== Uncharacterized protein (COL6A2) in Cavia porcellus [A0A286XUN7] ==

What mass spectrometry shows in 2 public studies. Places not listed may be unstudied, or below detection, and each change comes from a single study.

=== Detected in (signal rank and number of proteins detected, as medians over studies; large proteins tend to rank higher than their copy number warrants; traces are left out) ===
sclera: #300 of 6100 (1 study)
cochlea: #160 of 1300 (1 study)
choroid: #840 of 6700 (1 study)